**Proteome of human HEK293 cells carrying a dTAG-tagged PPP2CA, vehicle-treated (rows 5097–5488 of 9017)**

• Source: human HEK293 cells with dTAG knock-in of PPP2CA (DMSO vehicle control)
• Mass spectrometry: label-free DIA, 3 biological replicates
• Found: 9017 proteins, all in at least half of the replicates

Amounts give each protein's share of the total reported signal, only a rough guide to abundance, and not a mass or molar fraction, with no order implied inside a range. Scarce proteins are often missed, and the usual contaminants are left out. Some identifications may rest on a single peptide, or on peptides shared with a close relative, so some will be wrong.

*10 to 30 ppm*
gene_name	protein
ABCC1	Multidrug resistance-associated protein 1
ABL2	Tyrosine-protein kinase ABL2
ABR	Active breakpoint cluster region-related protein
ADAM17	Disintegrin and metalloproteinase domain-containing protein 17
ADAM23	Disintegrin and metalloproteinase domain-containing protein 23
ADGRE5	Adhesion G protein-coupled receptor E5
AFAP1	Actin filament-associated protein 1
AFM	Afamin
AGPAT5	1-acyl-sn-glycerol-3-phosphate acyltransferase epsilon
AHCYL2	Adenosylhomocysteinase 3
AIF1L	Allograft inflammatory factor 1-like
AIG1	Androgen-induced gene 1 protein
ALDH1A2	Retinal dehydrogenase 2
ALG14	UDP-N-acetylglucosamine transferase subunit ALG14
ANAPC16	Anaphase-promoting complex subunit 16
ANKMY2	Ankyrin repeat and MYND domain-containing protein 2
ANKRD13A	Ankyrin repeat domain-containing protein 13A
ANKRD40	Ankyrin repeat domain-containing protein 40
ANKRD54	Ankyrin repeat domain-containing protein 54
AP1S3	AP-1 complex subunit sigma-3
AP4B1	AP-4 complex subunit beta-1
ARL2BP	ADP-ribosylation factor-like protein 2-binding protein
ARL6IP1	ADP-ribosylation factor-like protein 6-interacting protein 1
ATG13	Autophagy-related protein 13
ATG2A	Autophagy-related protein 2 homolog A
ATP5MJ	ATP synthase F(0) complex subunit j, mitochondrial
AURKA	Aurora kinase A
B3GALNT1	UDP-GalNAc:beta-1,3-N-acetylgalactosaminyltransferase 1
B3GALT6	Beta-1,3-galactosyltransferase 6
BAG5	BAG family molecular chaperone regulator 5
BAP1	Ubiquitin carboxyl-terminal hydrolase BAP1
BBX	HMG box transcription factor BBX
BCAS3	BCAS3 microtubule associated cell migration factor
BCHE	Cholinesterase
BCKDK	Branched-chain alpha-ketoacid dehydrogenase kinase
BECN1	Beclin-1
BEND3	BEN domain-containing protein 3
BLM	RecQ-like DNA helicase BLM
BPHL	Serine hydrolase BPHL
BRAP	BRCA1-associated protein
BRWD3	Bromodomain and WD repeat-containing protein 3
C18orf25	
C1orf43	Protein C1orf43
C3orf38	Uncharacterized protein C3orf38
C5orf24	UPF0461 protein C5orf24
CABIN1	Calcineurin-binding protein cabin-1
CAMK2G	Calcium/calmodulin-dependent protein kinase type II subunit gamma
CASP2	Caspase-2
CBX2	Chromobox protein homolog 2
CC2D1B	Coiled-coil and C2 domain-containing protein 1B
CCDC117	Coiled-coil domain-containing protein 117
CCDC138	Coiled-coil domain-containing protein 138
CCDC59	Thyroid transcription factor 1-associated protein 26
CCDC88A	Girdin
CCNL2	Cyclin-L2
CCZ1/CCZ1B	Vacuolar fusion protein CCZ1 homolog
CDC25C	M-phase inducer phosphatase 3
CDC42EP4	Cdc42 effector protein 4
CDK5RAP2	CDK5 regulatory subunit-associated protein 2
CDYL	Chromodomain Y-like protein
CENPC	Centromere protein C
CENPM	Centromere protein M
CENPO	Centromere protein O
CENPP	Centromere protein P
CEP131	Centrosomal protein of 131 kDa
CEP135	Centrosomal protein of 135 kDa
CEP192	Centrosomal protein of 192 kDa
CGN	Cingulin
CHD7/CHD8/CHD9	Chromodomain-helicase-DNA-binding protein 7
CHML	Rab proteins geranylgeranyltransferase component A 2
CHMP2A	Charged multivesicular body protein 2a
CHPT1	Cholinephosphotransferase 1
CIC	Protein capicua homolog
CLK2	Dual specificity protein kinase CLK2
CNGA3	Cyclic nucleotide-gated channel alpha-3
CNOT4	CCR4-NOT transcription complex subunit 4
CNOT6L	CCR4-NOT transcription complex subunit 6-like
COBLL1	Cordon-bleu protein-like 1
COG3	Conserved oligomeric Golgi complex subunit 3
COG4	Conserved oligomeric Golgi complex subunit 4
COL14A1	Collagen alpha-1(XIV) chain
COMMD7	COMM domain-containing protein 7
COX7A2L	Cytochrome c oxidase subunit 7A2-like, mitochondrial
CPNE8	Copine-8
CTDP1	RNA polymerase II subunit A C-terminal domain phosphatase
CTIF	CBP80/20-dependent translation initiation factor
CTSZ	Cathepsin Z
CWC25	Pre-mRNA-splicing factor CWC25 homolog
DAP	Death-associated protein 1
DCAF5	DDB1- and CUL4-associated factor 5
DCP2	m7GpppN-mRNA hydrolase
DDA1	DET1- and DDB1-associated protein 1
DIPK2A	Divergent protein kinase domain 2A
DNAJC17	DnaJ homolog subfamily C member 17
DSCC1	Sister chromatid cohesion protein DCC1
DTL	Denticleless protein homolog
DTWD2	tRNA-uridine aminocarboxypropyltransferase 2
DUS1L	tRNA-dihydrouridine(16/17) synthase [NAD(P)(+)]-like
DYNC2I2	Cytoplasmic dynein 2 intermediate chain 2
EAF1	ELL-associated factor 1
EBF2/EBF3	Transcription factor COE2
ECE1	Endothelin-converting enzyme 1
ECT2	Protein ECT2
EFNB1	Ephrin-B1
EIF2AK4	eIF-2-alpha kinase GCN2
EPHA7	Ephrin type-A receptor 7
EPN2	Epsin-2
ERCC5	DNA excision repair protein ERCC-5
ERGIC1	Endoplasmic reticulum-Golgi intermediate compartment protein 1
ESRRA	Steroid hormone receptor ERR1
EVI5	Ecotropic viral integration site 5 protein homolog
EXT2	Exostosin-2
EZH1/EZH2	Histone-lysine N-methyltransferase EZH1
F8A1	40-kDa huntingtin-associated protein
FADS1	Acyl-CoA (8-3)-desaturase
FAM117B	Protein FAM117B
FARS2	Phenylalanine--tRNA ligase, mitochondrial
FBRSL1	Fibrosin-1-like protein
FBXO28	F-box only protein 28
FHOD1	FH1/FH2 domain-containing protein 1
FIBP	Acidic fibroblast growth factor intracellular-binding protein
FITM2	Acyl-coenzyme A diphosphatase FITM2
FLCN	Folliculin
FN1	Fibronectin
FN3KRP	Ketosamine-3-kinase
FOXJ3	Forkhead box protein J3
FOXO3	Forkhead box protein O3
FRA10AC1	Protein FRA10AC1
FUCA2	Plasma alpha-L-fucosidase
GATA6	Transcription factor GATA-6
GDAP2	Ganglioside-induced differentiation-associated protein 2
GEMIN8	Gem-associated protein 8
GFM2	Ribosome-releasing factor 2, mitochondrial
GGA3	ADP-ribosylation factor-binding protein GGA3
GHDC	GH3 domain-containing protein
GLRX	Glutaredoxin-1
GPALPP1	GPALPP motifs-containing protein 1
GPAT3	Glycerol-3-phosphate acyltransferase 3
GPC4	Glypican-4
GPSM2	G-protein-signaling modulator 2
GSTA4	Glutathione S-transferase A4
GTF2H1	General transcription factor IIH subunit 1
GTF2H2C	General transcription factor IIH subunit 2-like protein
GTSE1	G2 and S phase-expressed protein 1
GUSB	Beta-glucuronidase
HAUS1	HAUS augmin-like complex subunit 1
HAUS2	HAUS augmin-like complex subunit 2
HAUS3	HAUS augmin-like complex subunit 3
HAUS8	HAUS augmin-like complex subunit 8
HDGFL3	Hepatoma-derived growth factor-related protein 3
HECA	Headcase protein homolog
HELZ	Probable helicase with zinc finger domain
HIC2	Hypermethylated in cancer 2 protein
HMMR	Hyaluronan mediated motility receptor
HOXA10	Homeobox protein Hox-A10
HTATIP2	Protein HTATIP2
HUS1	Checkpoint protein HUS1
IFRD2	Interferon-related developmental regulator 2
IMPA2	Inositol monophosphatase 2
INO80C	INO80 complex subunit C
INPP1	Inositol polyphosphate 1-phosphatase
INPP5B	Type II inositol 1,4,5-trisphosphate 5-phosphatase
INPP5K	Inositol polyphosphate 5-phosphatase K
INTS4	Integrator complex subunit 4
INTS6/INTS6L	Integrator complex subunit 6
IQSEC1/IQSEC2	IQ motif and SEC7 domain-containing protein 1
ITGAV	Integrin alpha-V
ITPRID2	Protein ITPRID2
IVNS1ABP	Influenza virus NS1A-binding protein
JMY	Junction-mediating and -regulatory protein
KAT2A/KAT2B	Histone acetyltransferase KAT2A
KAT8	Histone acetyltransferase KAT8
KCMF1	E3 ubiquitin-protein ligase KCMF1
KDM3A	Lysine-specific demethylase 3A
KDM4A	Lysine-specific demethylase 4A
KDM5A/KDM5C	Lysine-specific demethylase 5A
KIAA2013	Uncharacterized protein KIAA2013
KIDINS220	Kinase D-interacting substrate of 220 kDa
KIF15	Kinesin-like protein KIF15
KIFAP3	Kinesin-associated protein 3
KLHDC2	Kelch domain-containing protein 2
KLHDC4	Kelch domain-containing protein 4
KLHL15	Kelch-like protein 15
KMT2D	Histone-lysine N-methyltransferase 2D
L1CAM	Neural cell adhesion molecule L1
L1RE1	LINE-1 retrotransposable element ORF1 protein
LIN52	Protein lin-52 homolog
LMO7	LIM domain only protein 7
LPCAT2	Lysophosphatidylcholine acyltransferase 2
LRSAM1	E3 ubiquitin-protein ligase LRSAM1
LZTS2	Leucine zipper putative tumor suppressor 2
MAD2L2	Mitotic spindle assembly checkpoint protein MAD2B
MALT1	Mucosa-associated lymphoid tissue lymphoma translocation protein 1
MAP7D2	MAP7 domain-containing protein 2
MBD1	Methyl-CpG-binding domain protein 1
MBLAC2	Acyl-coenzyme A thioesterase MBLAC2
MBTPS2	Membrane-bound transcription factor site-2 protease
MED12	Mediator of RNA polymerase II transcription subunit 12
MED20	Mediator of RNA polymerase II transcription subunit 20
MED9	Mediator of RNA polymerase II transcription subunit 9
MET	Hepatocyte growth factor receptor
MFF	Mitochondrial fission factor
MGA	MAX gene-associated protein
MICU1	Calcium uptake protein 1, mitochondrial
MLF1	Myeloid leukemia factor 1
MND1	Meiotic nuclear division protein 1 homolog
MOCS3	Adenylyltransferase and sulfurtransferase MOCS3
MRPS14	Small ribosomal subunit protein uS14m
MTFR1	Mitochondrial fission regulator 1
MTM1	Myotubularin
MTMR3	Phosphatidylinositol-3,5-bisphosphate 3-phosphatase MTMR3
MYADM	Myeloid-associated differentiation marker
MYBL2	Myb-related protein B
MYCBP2	E3 ubiquitin-protein ligase MYCBP2
MYO9A/MYO9B	Unconventional myosin-IXa
MYO9B	Unconventional myosin-IXb
N4BP2	NEDD4-binding protein 2
NACAD	NAC-alpha domain-containing protein 1
NAT1	Arylamine N-acetyltransferase 1
NCAPH2	Condensin-2 complex subunit H2
NEDD4/NEDD4L	E3 ubiquitin-protein ligase NEDD4
NEK1	Serine/threonine-protein kinase Nek1
NFATC4	Nuclear factor of activated T-cells, cytoplasmic 4
NFKB2	Nuclear factor NF-kappa-B p100 subunit
NFYA	Nuclear transcription factor Y subunit alpha
NHEJ1	Non-homologous end-joining factor 1
NHSL1	NHS-like protein 1
NMNAT1	Nicotinamide/nicotinic acid mononucleotide adenylyltransferase 1
NPHP3	Nephrocystin-3
NSUN6	tRNA (cytosine(72)-C(5))-methyltransferase NSUN6
NUFIP1	FMR1-interacting protein NUFIP1
NUMBL	Numb-like protein
OARD1	ADP-ribose glycohydrolase OARD1
OBSL1	Obscurin-like protein 1
OFD1	Centriole and centriolar satellite protein OFD1
OS9	Protein OS-9
OSBPL10/OSBPL11	Oxysterol-binding protein-related protein 10
OSBPL2	Oxysterol-binding protein-related protein 2
OSBPL6	Oxysterol-binding protein-related protein 6
PABIR2	PABIR family member 2
PALM2	
PALS1	Protein PALS1
PAN2	PAN2-PAN3 deadenylation complex catalytic subunit PAN2
PANK1/PANK3	Pantothenate kinase 1
PAPOLG	Poly(A) polymerase gamma
PARG	Poly(ADP-ribose) glycohydrolase
PATZ1	POZ-, AT hook-, and zinc finger-containing protein 1
PBX1/PBX2	Pre-B-cell leukemia transcription factor 1
PBX2	Pre-B-cell leukemia transcription factor 2
PCCB	Propionyl-CoA carboxylase beta chain, mitochondrial
PCF11	Pre-mRNA cleavage complex 2 protein Pcf11
PDE4DIP	Myomegalin
PDE5A	cGMP-specific 3',5'-cyclic phosphodiesterase
PDLIM2	PDZ and LIM domain protein 2
PET100	Protein PET100 homolog, mitochondrial
PEX1	Peroxisomal ATPase PEX1
PHAF1	Phagosome assembly factor 1
PHLDB1	Pleckstrin homology-like domain family B member 1
PIAS2	E3 SUMO-protein ligase PIAS2
PIGG	GPI ethanolamine phosphate transferase 2, catalytic subunit
PLA2G15	Lysosomal phospholipase A and acyltransferase
PLCH1	1-phosphatidylinositol 4,5-bisphosphate phosphodiesterase eta-1
PLEKHA5	Pleckstrin homology domain-containing family A member 5
POMK	Protein O-mannose kinase
PPCDC	Phosphopantothenoylcysteine decarboxylase
PPIP5K2	Inositol hexakisphosphate and diphosphoinositol-pentakisphosphate kinase 2
PPP1R9B	Neurabin-2
PPP2R2D	Serine/threonine-protein phosphatase 2A 55 kDa regulatory subunit B delta isoform
PRKAB2	5'-AMP-activated protein kinase subunit beta-2
PRPF18	Pre-mRNA-splicing factor 18
PTP4A2	Protein tyrosine phosphatase type IVA 2
PTPN12	Tyrosine-protein phosphatase non-receptor type 12
PTS	6-pyruvoyl tetrahydrobiopterin synthase
PXK	PX domain-containing protein kinase-like protein
QSER1	Glutamine and serine-rich protein 1
R3HCC1	R3H and coiled-coil domain-containing protein 1
RAB24	Ras-related protein Rab-24
RABAC1	Prenylated Rab acceptor protein 1
RAD9A	Cell cycle checkpoint control protein RAD9A
RALBP1	RalA-binding protein 1
RALGAPA1	Ral GTPase-activating protein subunit alpha-1
RASA1	Ras GTPase-activating protein 1
RASEF	Ras and EF-hand domain-containing protein
RB1CC1	RB1-inducible coiled-coil protein 1
RBM45	RNA-binding protein 45
RBMS2	RNA-binding motif, single-stranded-interacting protein 2
RCCD1	RCC1 domain-containing protein 1
RFX5	DNA-binding protein RFX5
RGPD3/RGPD4	RanBP2-like and GRIP domain-containing protein 3
RLF	Zinc finger protein Rlf
RNF138	E3 ubiquitin-protein ligase RNF138
RNF213	E3 ubiquitin-protein ligase RNF213
RPL36A	Large ribosomal subunit protein eL42
RSBN1	Lysine-specific demethylase 9
RXRA/RXRB	Retinoic acid receptor RXR-alpha
RYBP	RING1 and YY1-binding protein
SASH1	SAM and SH3 domain-containing protein 1
SC5D	Lathosterol oxidase
SDC2	Syndecan-2
SEMA4D	Semaphorin-4D
SH3BP1	SH3 domain-binding protein 1
SH3D19	SH3 domain-containing protein 19
SH3PXD2A/SH3PXD2B	SH3 and PX domain-containing protein 2A
SHC1	SHC-transforming protein 1
SHCBP1	SHC SH2 domain-binding protein 1
SIKE1	Suppressor of IKBKE 1
SIRT6	NAD-dependent protein deacylase sirtuin-6
SKA3	Spindle and kinetochore-associated protein 3
SLC12A4/SLC12A6	Solute carrier family 12 member 4
SLC1A4	Neutral amino acid transporter A
SLC20A1	Sodium-dependent phosphate transporter 1
SLC25A20	Mitochondrial carnitine/acylcarnitine carrier protein
SLC25A32	Solute carrier family 25 member 32
SLC25A33/SLC25A36	Solute carrier family 25 member 33
SLC25A40	Mitochondrial glutathione transporter SLC25A40
SLC29A1	Equilibrative nucleoside transporter 1
SLC4A2	Anion exchange protein 2
SLIT2	Slit homolog 2 protein
SMARCAL1	SWI/SNF-related matrix-associated actin-dependent regulator of chromatin subfamily A-like protein 1
SMG5	Nonsense-mediated mRNA decay factor SMG5
SNCB	Beta-synuclein
SNCG	Gamma-synuclein
SNTB1	Beta-1-syntrophin
SOS1	Son of sevenless homolog 1
SQSTM1	Sequestosome-1
STAM2	Signal transducing adapter molecule 2
STX16	Syntaxin-16
STXBP6	Syntaxin-binding protein 6
SUV39H1	Histone-lysine N-methyltransferase SUV39H1
SYNM	Synemin
SYVN1	E3 ubiquitin-protein ligase synoviolin
TADA1	Transcriptional adapter 1
TAF5L	TAF5-like RNA polymerase II p300/CBP-associated factor-associated factor 65 kDa subunit 5L
TAF6L	TAF6-like RNA polymerase II p300/CBP-associated factor-associated factor 65 kDa subunit 6L
TAF9B	Transcription initiation factor TFIID subunit 9B
TAOK3	Serine/threonine-protein kinase TAO3
TAP2	Antigen peptide transporter 2
TBC1D22A/TBC1D22B	TBC1 domain family member 22A
TBC1D23	TBC1 domain family member 23
TCF20	Transcription factor 20
TCF25	Ribosome quality control complex subunit TCF25
TDRKH	Tudor and KH domain-containing protein
TENT4B	Terminal nucleotidyltransferase 4B
THEM4	Acyl-coenzyme A thioesterase THEM4
TICRR	Treslin
TIMP1	Metalloproteinase inhibitor 1
TLE5	TLE family member 5
TLK2	Serine/threonine-protein kinase tousled-like 2
TMEM101	Transmembrane protein 101
TMEM160	Transmembrane protein 160
TMEM167A	Protein kish-A
TMEM38B	Trimeric intracellular cation channel type B
TMEM68	DGAT1/2-independent enzyme synthesizing storage lipids
TMOD2	Tropomodulin-2
TONSL	Tonsoku-like protein
TOP3B	DNA topoisomerase 3-beta-1
TPPP	Tubulin polymerization-promoting protein
TRABD	TraB domain-containing protein
TRAPPC12	Trafficking protein particle complex subunit 12
TRAPPC13	Trafficking protein particle complex subunit 13
TRIM47	E3 ubiquitin-protein ligase TRIM47
TRIM5	Tripartite motif-containing protein 5
TRNAU1AP	tRNA selenocysteine 1-associated protein 1
TSC22D1	TSC22 domain family protein 1
TSC22D2	TSC22 domain family protein 2
TTC38	Tetratricopeptide repeat protein 38
TUT7	Terminal uridylyltransferase 7
TWSG1	Twisted gastrulation protein homolog 1
TYW3	tRNA wybutosine-synthesizing protein 3 homolog
UAP1L1	UDP-N-acetylhexosamine pyrophosphorylase-like protein 1
UEVLD	Ubiquitin-conjugating enzyme E2 variant 3
ULK3	Serine/threonine-protein kinase ULK3
USE1	Vesicle transport protein USE1
USP28	Ubiquitin carboxyl-terminal hydrolase 28
USP38	Ubiquitin carboxyl-terminal hydrolase 38
UVRAG	UV radiation resistance-associated gene protein
VAMP8	Vesicle-associated membrane protein 8
VIPAS39	Spermatogenesis-defective protein 39 homolog
VPS13A	Intermembrane lipid transfer protein VPS13A
VPS37C	Vacuolar protein sorting-associated protein 37C
WDR47	WD repeat-containing protein 47
YIF1B	Protein YIF1B
ZC2HC1A	Zinc finger C2HC domain-containing protein 1A
ZC3H8	Zinc finger CCCH domain-containing protein 8
ZCCHC9	Zinc finger CCHC domain-containing protein 9
ZFP36L1/ZFP36L2	mRNA decay activator protein ZFP36L1
ZFYVE26	Zinc finger FYVE domain-containing protein 26
ZFYVE9	Zinc finger FYVE domain-containing protein 9
ZNF146	Zinc finger protein OZF
ZNF24	Zinc finger protein 24
ZNF451	E3 SUMO-protein ligase ZNF451
ZNF574	Zinc finger protein 574